**Caenorhabditis elegans spot-1 (Putative methyltransferase spot-1) [Q10950]**

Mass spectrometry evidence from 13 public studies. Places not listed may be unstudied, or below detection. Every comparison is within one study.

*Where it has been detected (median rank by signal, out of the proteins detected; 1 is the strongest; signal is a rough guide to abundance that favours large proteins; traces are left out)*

gonad | #1200 of 2500 (1 study)
L4 larva | #2100 of 6000 (1 study)
whole body | #2600 of 5200 (5 studies, 1800 to 4200)
whole animal | #2700 of 5000 (3 studies, 1900 to 2800)
whole organism | #3000 of 5300 (1 study)
young adult | #3100 of 5200 (2 studies, 3000 to 3200)

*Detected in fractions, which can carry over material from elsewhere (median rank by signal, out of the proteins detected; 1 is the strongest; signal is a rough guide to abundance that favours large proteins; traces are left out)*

L4 larva, mitochondria | #1400 of 5900 (1 study)

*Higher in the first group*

whole adult C. elegans worms; day 15 vs day 1 of adulthood, wild type: 1.8-fold (n=4)
whole adult Caenorhabditis elegans worms fed E. coli HT115; ncl-1 RNAi vs control RNAi at adult day 6: 1.8-fold (n=5)
whole adult Caenorhabditis elegans worms fed E. coli HT115; ncl-1 RNAi vs control RNAi at adult day 12: 2.4-fold (n=5)

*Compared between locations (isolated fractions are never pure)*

Caenorhabditis elegans; gonad vs intestine, tissue pooled from five worms: 19-fold higher (n=4)